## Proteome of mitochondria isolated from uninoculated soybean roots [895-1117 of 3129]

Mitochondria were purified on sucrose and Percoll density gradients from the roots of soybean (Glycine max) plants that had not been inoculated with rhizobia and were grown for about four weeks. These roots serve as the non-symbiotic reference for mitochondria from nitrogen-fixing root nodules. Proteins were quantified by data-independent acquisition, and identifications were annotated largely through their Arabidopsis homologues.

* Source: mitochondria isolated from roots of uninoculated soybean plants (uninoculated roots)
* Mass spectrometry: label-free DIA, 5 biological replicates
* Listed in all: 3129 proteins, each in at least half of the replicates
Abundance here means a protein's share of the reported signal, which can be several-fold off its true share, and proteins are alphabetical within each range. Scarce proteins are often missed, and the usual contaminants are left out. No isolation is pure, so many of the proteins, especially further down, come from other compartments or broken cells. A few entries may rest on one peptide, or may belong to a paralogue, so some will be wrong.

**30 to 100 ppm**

| Gene | Protein name | Matched species | Known location |
| --- | --- | --- | --- |
| 21D7 | Probable 26S proteasome non-ATPase regulatory subunit 3 | Daucus carota | nucleus |
| 3BETAHSD/D2 | 3beta-hydroxysteroid-dehydrogenase/decarboxylase isoform 2 | Arabidopsis thaliana | endoplasmic reticulum |
| AAE18 | Probable acyl-activating enzyme 18, peroxisomal | Arabidopsis thaliana | peroxisome |
| ACO1 | Aconitate hydratase 1 | Arabidopsis thaliana | cytoplasm and mitochondrion |
| ACPD | Stearoyl-[acyl-carrier-protein] 9-desaturase, chloroplastic | Glycine max | plastid and chloroplast |
| ACR12 | ACT domain-containing protein ACR12 | Arabidopsis thaliana | plastid and chloroplast |
| ADK | Adenylate kinase 1, chloroplastic | Arabidopsis thaliana | plastid and chloroplast |
| AFB2 | Protein AUXIN SIGNALING F-BOX 2 | Arabidopsis thaliana | nucleus |
| AHASS1 | Acetolactate synthase small subunit 1, chloroplastic | Arabidopsis thaliana | plastid and chloroplast |
| AHL1 | AT-hook motif nuclear-localized protein 1 | Arabidopsis thaliana | nucleus and nucleoplasm |
| ALATS | Alanine--tRNA ligase | Arabidopsis thaliana | mitochondrion and cytoplasm |
| ALS SURB | Acetolactate synthase 2, chloroplastic | Nicotiana tabacum | plastid and chloroplast |
| ANN2 | Annexin D2 | Arabidopsis thaliana | cytoplasm and cytosol |
| AOS1 | Allene oxide synthase 1, chloroplastic | Solanum lycopersicum | plastid and chloroplast |
| APG3 | Peptide chain release factor APG3, chloroplastic | Arabidopsis thaliana | plastid and chloroplast |
| API5 | Apoptosis inhibitor 5-like protein API5 | Oryza sativa | nucleus |
| APS1 | ATP sulfurylase 1, chloroplastic | Arabidopsis thaliana | plastid and chloroplast |
| ASD1 | Alpha-L-arabinofuranosidase 1 | Arabidopsis thaliana | secreted and extracellular space |
| At1g09580 | Transmembrane emp24 domain-containing protein p24delta3 | Arabidopsis thaliana | endoplasmic reticulum |
| At1g30630 | Coatomer subunit epsilon-1 | Arabidopsis thaliana | cytoplasm and Golgi |
| At1g52590 | DCC family protein At1g52590, chloroplastic | Arabidopsis thaliana | plastid and chloroplast |
| At1g62020 | Coatomer subunit alpha-1 | Arabidopsis thaliana | cytoplasm and Golgi |
| At1g75220 | Sugar transporter ERD6-like 6 | Arabidopsis thaliana | membrane |
| At1g78860 | EP1-like glycoprotein 4 | Arabidopsis thaliana | secreted and cell wall |
| At2g03690 | Ubiquinone biosynthesis protein COQ4 homolog, mitochondrial | Arabidopsis thaliana | mitochondrion |
| At2g21390 | Coatomer subunit alpha-2 | Arabidopsis thaliana | cytoplasm and Golgi |
| At2g23200 | Probable receptor-like protein kinase At2g23200 | Arabidopsis thaliana | membrane |
| At2g23930 | Probable small nuclear ribonucleoprotein G | Arabidopsis thaliana | nucleus |
| At2g34460 | Uncharacterized protein At2g34460, chloroplastic | Arabidopsis thaliana | plastid and chloroplast |
| At2g40290 | Eukaryotic translation initiation factor 2 subunit alpha homolog | Arabidopsis thaliana |  |
| At3g08860 | Alanine--glyoxylate aminotransferase 2 homolog 3, mitochondrial | Arabidopsis thaliana | mitochondrion |
| At3g09470 | UNC93-like protein 3 | Arabidopsis thaliana | membrane |
| At3g22670 | Pentatricopeptide repeat-containing protein At3g22670, mitochondrial | Arabidopsis thaliana | mitochondrion |
| At3g46100 | Histidine--tRNA ligase, chloroplastic/mitochondrial | Arabidopsis thaliana | plastid and chloroplast |
| At3g60510 | 3-hydroxyisobutyryl-CoA hydrolase-like protein 1, mitochondrial | Arabidopsis thaliana | mitochondrion |
| At3g62310 | Probable pre-mRNA-splicing factor ATP-dependent RNA helicase DEAH2 | Arabidopsis thaliana |  |
| At4g29120 | Probable 3-hydroxyisobutyrate dehydrogenase-like 1, mitochondrial | Arabidopsis thaliana | mitochondrion |
| At4g32130 | ER membrane protein complex subunit 7 homolog | Arabidopsis thaliana | membrane |
| At5g05200 | Uncharacterized aarF domain-containing protein kinase At5g05200, chloroplastic | Arabidopsis thaliana | plastid and chloroplast |
| At5g09300 | 2-oxoisovalerate dehydrogenase subunit alpha 2, mitochondrial | Arabidopsis thaliana | mitochondrion |
| At5g19250 | Uncharacterized GPI-anchored protein At5g19250 | Arabidopsis thaliana | cell membrane |
| At5g39410 | Probable mitochondrial saccharopine dehydrogenase-like oxidoreductase At5g39410 | Arabidopsis thaliana | mitochondrion |
| At5g45160 | Protein ROOT HAIR DEFECTIVE 3 homolog 2 | Arabidopsis thaliana | endoplasmic reticulum |
| At5g53140 | Probable protein phosphatase 2C 76 | Arabidopsis thaliana |  |
| ATJ1 | Chaperone protein dnaJ 1, mitochondrial | Arabidopsis thaliana | mitochondrion |
| ATS3B | Embryo-specific protein ATS3B | Arabidopsis thaliana | secreted |
| BGLU40 | Beta-glucosidase 40 | Arabidopsis thaliana |  |
| blt801 | Glycine-rich RNA-binding protein blt801 | Hordeum vulgare |  |
| BOLA4 | Protein BOLA4, chloroplastic/mitochondrial | Arabidopsis thaliana | plastid and chloroplast |
| BSL1 | Serine/threonine-protein phosphatase BSL1 | Arabidopsis thaliana | nucleus |
| BXL1 | Beta-D-xylosidase 1 | Arabidopsis thaliana | secreted and extracellular space |
| C6SXZ3 | CASP-like protein 1D1 | Glycine max | cell membrane |
| CALS10 | Callose synthase 10 | Arabidopsis thaliana | cell membrane |
| CAN2 | Staphylococcal-like nuclease CAN2 | Arabidopsis thaliana | cell membrane |
| CARB | Carbamoyl phosphate synthase arginine-specific large chain, chloroplastic | Arabidopsis thaliana | plastid and chloroplast |
| CBSCBSPB3 | CBS domain-containing protein CBSCBSPB3 | Arabidopsis thaliana | membrane |
| CCMFC | Cytochrome c biogenesis CcmF C-terminal-like mitochondrial protein | Arabidopsis thaliana | mitochondrion |
| CCT1 | T-complex protein 1 subunit alpha | Arabidopsis thaliana | cytoplasm |
| CCT6A | T-complex protein 1 subunit zeta 1 | Arabidopsis thaliana | cytoplasm |
| CCT7 | T-complex protein 1 subunit eta | Arabidopsis thaliana | cytoplasm |
| CDC48D | Cell division control protein 48 homolog D | Arabidopsis thaliana | nucleus and cytoplasm |
| CHIT3 | Acidic endochitinase | Vitis vinifera |  |
| CLPB1 | Chaperone protein ClpB1 | Arabidopsis thaliana | cytoplasm and cytosol |
| CLPP5 | ATP-dependent Clp protease proteolytic subunit 5, chloroplastic | Arabidopsis thaliana | plastid and chloroplast |
| CLPX3 | CLP protease regulatory subunit CLPX3, mitochondrial | Arabidopsis thaliana | mitochondrion |
| CLV1 | Receptor protein kinase CLAVATA1 | Arabidopsis thaliana | cell membrane |
| CM2 | Chorismate mutase 2 | Arabidopsis thaliana | cytoplasm and cytosol |
| COPT5.1 | Copper transporter 5.1 | Oryza sativa | membrane |
| COX11 | Cytochrome c oxidase assembly protein COX11, mitochondrial | Arabidopsis thaliana | mitochondrion |
| CP31B | RNA-binding protein CP31B, chloroplastic | Arabidopsis thaliana | plastid and chloroplast |
| CPR | NADPH--cytochrome P450 reductase | Catharanthus roseus | endoplasmic reticulum |
| CSA | Probable phospholipid hydroperoxide glutathione peroxidase | Citrus sinensis | cytoplasm |
| CSLE6 | Cellulose synthase-like protein E6 | Oryza sativa | Golgi |
| CYP81E1 | Isoflavone 2'-hydroxylase | Glycyrrhiza echinata | membrane |
| CYP81E7 | Isoflavone 2'-hydroxylase | Medicago truncatula | endoplasmic reticulum |
| D2HGDH | D-2-hydroxyglutarate dehydrogenase, mitochondrial | Arabidopsis thaliana | mitochondrion |
| DCI1 | Delta(3,5)-Delta(2,4)-dienoyl-CoA isomerase, peroxisomal | Arabidopsis thaliana | peroxisome |
| DCL | Protein DCL homolog, chloroplastic | Arabidopsis thaliana | plastid and chloroplast |
| DFR | Bifunctional dihydroflavonol 4-reductase/flavanone 4-reductase | Malus domestica |  |
| DGK7 | Diacylglycerol kinase 7 | Arabidopsis thaliana |  |
| DPL1 | Sphingosine-1-phosphate lyase | Arabidopsis thaliana | endoplasmic reticulum |
| DRP1E | Phragmoplastin DRP1E | Arabidopsis thaliana | cytoplasm and cytoskeleton |
| ECH2 | Enoyl-CoA hydratase 2, peroxisomal | Arabidopsis thaliana | peroxisome |
| EMB1027 | Arginine--tRNA ligase, chloroplastic/mitochondrial | Arabidopsis thaliana | plastid and chloroplast |
| EMB2247 | Valine--tRNA ligase, chloroplastic/mitochondrial 2 | Arabidopsis thaliana | plastid and chloroplast |
| EMB2731 | ER membrane protein complex subunit 8/9 homolog | Arabidopsis thaliana |  |
| ERDJ2A | DnaJ protein ERDJ2A | Arabidopsis thaliana | endoplasmic reticulum |
| ERF1-3 | Eukaryotic peptide chain release factor subunit 1-3 | Arabidopsis thaliana | cytoplasm |
| EXLB1 | Expansin-like B1 | Arabidopsis thaliana | secreted |
| FKBP15 | FK506-binding protein 2 | Vicia faba | endoplasmic reticulum |
| FLA2 | Fasciclin-like arabinogalactan protein 2 | Arabidopsis thaliana | cell membrane |
| FOLD4 | Bifunctional protein FolD 4, chloroplastic | Arabidopsis thaliana | plastid and chloroplast |
| fusA2 | Elongation factor G-2, chloroplastic | Glycine max | plastid and chloroplast |
| GAD1 | Glutamate decarboxylase 1 | Arabidopsis thaliana |  |
| GAPC2 | Glyceraldehyde-3-phosphate dehydrogenase 2, cytosolic | Oryza sativa | cytoplasm |
| GER1 | Rhicadhesin receptor | Pisum sativum | secreted and extracellular space |
| GF14B | 14-3-3-like protein B | Glycine max |  |
| GGAT2 | Glutamate--glyoxylate aminotransferase 2 | Arabidopsis thaliana | peroxisome |
| GGR | Heterodimeric geranylgeranyl pyrophosphate synthase small subunit, chloroplastic | Arabidopsis thaliana | plastid and chloroplast |
| GLU1 | Ferredoxin-dependent glutamate synthase 1, chloroplastic/mitochondrial | Arabidopsis thaliana | plastid and chloroplast |
| Glyma18g48580 | Subtilisin-like protease Glyma18g48580 | Glycine max | secreted |
| GPAT2 | Probable glycerol-3-phosphate acyltransferase 2 | Arabidopsis thaliana | membrane |
| GRXC4 | Glutaredoxin-C4 | Arabidopsis thaliana | cytoplasm |
| HISN4 | Imidazole glycerol phosphate synthase hisHF, chloroplastic | Arabidopsis thaliana | plastid and chloroplast |
| HIT4 | Protein HEAT INTOLERANT 4 | Arabidopsis thaliana | nucleus and nucleolus |
| HSP70-14 | Heat shock 70 kDa protein 14 | Arabidopsis thaliana | cytoplasm and nucleus |
| HSP83A | Heat shock protein 83 | Ipomoea nil | cytoplasm |
| IF3-1 | Translation initiation factor IF3-1, mitochondrial | Arabidopsis thaliana | mitochondrion |
| KAS3A | Beta-ketoacyl-[acyl-carrier-protein] synthase III A, chloroplastic | Cuphea wrightii | plastid and chloroplast |
| KLCR1 | Protein KINESIN LIGHT CHAIN-RELATED 1 | Arabidopsis thaliana | cytoplasm and cytoskeleton |
| KOR | Endoglucanase 25 | Arabidopsis thaliana | cell membrane |
| KPHMT2 | 3-methyl-2-oxobutanoate hydroxymethyltransferase 2, mitochondrial | Arabidopsis thaliana | mitochondrion |
| LACS9 | Long chain acyl-CoA synthetase 9, chloroplastic | Arabidopsis thaliana | plastid and chloroplast |
| LIP2 | Octanoyltransferase LIP2, mitochondrial | Arabidopsis thaliana | mitochondrion |
| LSM5 | Sm-like protein LSM5 | Arabidopsis thaliana | cytoplasm and nucleus |
| LYK3 | LysM domain receptor-like kinase 3 | Medicago truncatula | cell membrane and vacuole |
| METK1 | S-adenosylmethionine synthase 1 | Populus trichocarpa | cytoplasm |
| MFDX2 | Adrenodoxin-like protein 2, mitochondrial | Arabidopsis thaliana | mitochondrion |
| MORF2 | Multiple organellar RNA editing factor 2, chloroplastic | Arabidopsis thaliana | plastid and chloroplast |
| MTERF1 | Transcription termination factor MTEF1, chloroplastic | Arabidopsis thaliana | plastid and chloroplast |
| NAGK | Acetylglutamate kinase, chloroplastic | Arabidopsis thaliana | plastid and chloroplast |
| NCER1 | Neutral ceramidase 1 | Arabidopsis thaliana | secreted and endoplasmic reticulum |
| NGTPT | Triose phosphate/phosphate translocator, non-green plastid, chloroplastic | Brassica oleracea | plastid and chloroplast |
| NHL1 | NDR1/HIN1-like protein 1 | Arabidopsis thaliana | cell membrane |
| NHL10 | NDR1/HIN1-like protein 10 | Arabidopsis thaliana | cell membrane |
| NSF | Vesicle-fusing ATPase | Arabidopsis thaliana | cytoplasm |
| NUA | Nuclear-pore anchor | Arabidopsis thaliana | nucleus and nuclear pore complex |
| O04104 | Uricase-2 isozyme 2 | Glycine max | peroxisome |
| O81983 | Serine--tRNA ligase | Helianthus annuus |  |
| OEP16 | Outer envelope pore protein 16, chloroplastic | Pisum sativum | plastid and chloroplast |
| OM64 | Outer envelope protein 64, mitochondrial | Arabidopsis thaliana | mitochondrion |
| OPT7 | Oligopeptide transporter 7 | Arabidopsis thaliana | membrane |
| Os07g0201100 | Coatomer subunit gamma-2 | Oryza sativa | cytoplasm and Golgi |
| Os10g0415600 | Acylamino-acid-releasing enzyme 1 | Oryza sativa | cytoplasm |
| OSCBPW | Lupeol synthase | Betula platyphylla |  |
| OST3B | Probable dolichyl-diphosphooligosaccharide--protein glycosyltransferase subunit 3B | Arabidopsis thaliana | endoplasmic reticulum |
| P21727 | Triose phosphate/phosphate translocator, chloroplastic | Pisum sativum | plastid and chloroplast |
| P37142 | Bifunctional aspartokinase/homoserine dehydrogenase, chloroplastic | Daucus carota | plastid and chloroplast |
| P38379 | Protein transport protein Sec61 subunit alpha | Pyrenomonas salina | endoplasmic reticulum |
| P49118 | Luminal-binding protein | Solanum lycopersicum | endoplasmic reticulum |
| P51074 | Annexin-like protein RJ4 | Fragaria ananassa |  |
| P93788 | Remorin | Solanum tuberosum | cell membrane |
| PAA1 | Proteasome subunit alpha type-6 | Glycine max | cytoplasm and nucleus |
| PAP13 | Probable plastid-lipid-associated protein 13, chloroplastic | Arabidopsis thaliana | plastid and chloroplast |
| PDIL1-4 | Protein disulfide isomerase-like 1-4 | Arabidopsis thaliana | endoplasmic reticulum and Golgi |
| PDIL5-4 | Protein disulfide-isomerase 5-4 | Arabidopsis thaliana | membrane |
| PDR2 | Probable manganese-transporting ATPase PDR2 | Arabidopsis thaliana | endoplasmic reticulum |
| PER10 | Peroxidase 10 | Arabidopsis thaliana | secreted |
| PERK12 | Proline-rich receptor-like protein kinase PERK12 | Arabidopsis thaliana | cell membrane |
| PFP-ALPHA | Pyrophosphate--fructose 6-phosphate 1-phosphotransferase subunit alpha | Ricinus communis | cytoplasm |
| PG1 | Plastoglobulin-1, chloroplastic | Pisum sativum | plastid and chloroplast |
| PGM1 | 2,3-bisphosphoglycerate-independent phosphoglycerate mutase | Mesembryanthemum crystallinum | cytoplasm |
| PLD1 | Phospholipase D alpha 1 | Ricinus communis | cytoplasm and membrane |
| PLP3 | Patatin-like protein 3 | Arabidopsis thaliana | cytoplasm |
| POT5 | Potassium transporter 5 | Arabidopsis thaliana | cell membrane |
| PP2AA2 | Serine/threonine-protein phosphatase 2A 65 kDa regulatory subunit A beta isoform | Arabidopsis thaliana | cytoplasm and cytosol |
| PPA-AT | Bifunctional aspartate aminotransferase and glutamate/aspartate-prephenate aminotransferase | Petunia hybrida | plastid and chloroplast |
| PPA6 | Soluble inorganic pyrophosphatase 6, chloroplastic | Arabidopsis thaliana | plastid and chloroplast |
| PRFB2 | Peptide chain release factor PrfB2, chloroplastic | Arabidopsis thaliana | plastid and chloroplast |
| PRP1 | Proline-rich protein 1 | Arabidopsis thaliana | secreted and cell wall |
| psbA | Photosystem II protein D1 | Glycine max | plastid and chloroplast |
| PURA1 | Transcription factor Pur-alpha 1 | Arabidopsis thaliana | nucleus |
| PYD2 | Dihydropyrimidinase | Arabidopsis thaliana | endoplasmic reticulum |
| Q06215 | Polyphenol oxidase A1, chloroplastic | Vicia faba | plastid and chloroplast |
| Q07090 | Thioredoxin H-type 2 | Nicotiana tabacum | cytoplasm |
| Q9ZT66 | Endo-1,3;1,4-beta-D-glucanase | Zea mays | secreted |
| QKY | Protein QUIRKY | Arabidopsis thaliana | cell membrane and cytoplasm |
| R1 | Alpha-glucan water dikinase, chloroplastic | Citrus reticulata | plastid and chloroplast |
| RAB11D | Ras-related protein Rab11D | Lotus japonicus | cell membrane |
| RABC1 | Ras-related protein RABC1 | Arabidopsis thaliana | cell membrane |
| RABH1B | Ras-related protein RABH1b | Arabidopsis thaliana | Golgi and cytoplasm |
| RBOHB | Respiratory burst oxidase homolog protein B | Solanum tuberosum | cell membrane |
| RCF3 | RNA-binding KH domain-containing protein RCF3 | Arabidopsis thaliana | nucleus |
| RER3 | Protein RETICULATA-RELATED 3, chloroplastic | Arabidopsis thaliana | plastid and chloroplast |
| RH8 | DEAD-box ATP-dependent RNA helicase 8 | Arabidopsis thaliana | cytoplasm and p-body |
| RKL1 | Probable inactive receptor kinase At1g48480 | Arabidopsis thaliana | cell membrane |
| RPL10A | Large ribosomal subunit protein uL1 | Oryza sativa |  |
| RPL13AD | Large ribosomal subunit protein uL13w | Arabidopsis thaliana |  |
| RPL17B | Large ribosomal subunit protein uL22y | Arabidopsis thaliana |  |
| RPL3 | Large ribosomal subunit protein uL3 | Oryza sativa | cytoplasm |
| RPL37A | Large ribosomal subunit protein eL43 | Pseudotsuga menziesii |  |
| RPL8C | Large ribosomal subunit protein uL2x | Arabidopsis thaliana |  |
| RPN1A | 26S proteasome non-ATPase regulatory subunit 2 homolog A | Arabidopsis thaliana | nucleus and cytoplasm |
| RPP1A | Large ribosomal subunit protein P1 | Zea mays |  |
| RPP2A | Large ribosomal subunit protein P2z | Arabidopsis thaliana |  |
| RPS15A | Small ribosomal subunit protein uS19u | Arabidopsis thaliana | cytoplasm |
| RPS27B | Small ribosomal subunit protein eS27y | Arabidopsis thaliana |  |
| RPS4 | Small ribosomal subunit protein uS4m | Arabidopsis thaliana | mitochondrion |
| RPS8 | Small ribosomal subunit protein eS8 | Prunus armeniaca |  |
| RPT6A | 26S proteasome regulatory subunit 8 homolog A | Arabidopsis thaliana | cytoplasm and nucleus |
| RRP44A | Exosome complex exonuclease RRP44 homolog A | Arabidopsis thaliana | nucleus |
| SAC8 | Phosphoinositide phosphatase SAC8 | Arabidopsis thaliana | endoplasmic reticulum |
| SAMC2 | Probable S-adenosylmethionine carrier 2, chloroplastic | Arabidopsis thaliana | plastid and chloroplast |
| SBT1.4 | Subtilisin-like protease SBT1.4 | Arabidopsis thaliana | secreted |
| SEC24A | Protein transport protein SEC24 A | Arabidopsis thaliana | cytoplasmic vesicle and copii-coated vesicle membrane |
| SEC31B | Protein transport protein SEC31 homolog B | Arabidopsis thaliana | Golgi and endoplasmic reticulum |
| SEC3A | Exocyst complex component SEC3A | Arabidopsis thaliana | cytoplasm and cytosol |
| SIS8 | Probable serine/threonine-protein kinase SIS8 | Arabidopsis thaliana | nucleus |
| SMT2 | 24-methylenesterol C-methyltransferase 2 | Arabidopsis thaliana |  |
| SSU1 | 3-isopropylmalate dehydratase small subunit 1 | Arabidopsis thaliana | plastid and chloroplast |
| STT3A | Dolichyl-diphosphooligosaccharide--protein glycosyltransferase subunit STT3A | Arabidopsis thaliana | endoplasmic reticulum |
| SULTR3;5 | Probable sulfate transporter 3.5 | Arabidopsis thaliana | membrane |
| SULTR4;1 | Sulfate transporter 4.1, chloroplastic | Arabidopsis thaliana | plastid and chloroplast |
| SYP71 | Syntaxin-71 | Arabidopsis thaliana | membrane |
| SYT1 | Synaptotagmin-1 | Arabidopsis thaliana | cell membrane and endosome membrane |
| TET8 | Tetraspanin-8 | Arabidopsis thaliana | membrane |
| TIC110 | Protein TIC110, chloroplastic | Pisum sativum | plastid and chloroplast |
| TIF3C1 | Eukaryotic translation initiation factor 3 subunit C | Medicago truncatula | cytoplasm |
| TIM23-3 | Mitochondrial import inner membrane translocase subunit TIM23-3 | Arabidopsis thaliana | mitochondrion |
| TMK1 | Receptor protein kinase TMK1 | Arabidopsis thaliana | cell membrane |
| TOC132 | Translocase of chloroplast 132, chloroplastic | Arabidopsis thaliana | plastid and chloroplast |
| TPC1B | Two pore calcium channel protein 1B | Nicotiana tabacum | membrane |
| TPLATE | Protein TPLATE | Arabidopsis thaliana | cytoplasm and cytoskeleton |
| TPR3 | Topless-related protein 3 | Arabidopsis thaliana | nucleus |
| UREG | Urease accessory protein G | Oryza sativa |  |
| UXS1 | UDP-glucuronic acid decarboxylase 1 | Arabidopsis thaliana | Golgi |
| VAR3 | Zinc finger protein VAR3, chloroplastic | Arabidopsis thaliana | plastid and chloroplast |
| VEP1 | 3-oxo-Delta(4,5)-steroid 5-beta-reductase | Arabidopsis thaliana |  |
| VHA-C | V-type proton ATPase subunit C | Arabidopsis thaliana | vacuole |
| VLN4 | Villin-4 | Arabidopsis thaliana | cytoplasm and cytoskeleton |
| VPS32.2 | Vacuolar protein sorting-associated protein 32 homolog 2 | Arabidopsis thaliana | endosome |
| VTE3 | 2-methyl-6-phytyl-1,4-hydroquinone methyltransferase, chloroplastic | Arabidopsis thaliana | plastid and chloroplast |
| Xyl1 | Beta-xylosidase/alpha-L-arabinofuranosidase 1 | Medicago sativa | secreted and extracellular space |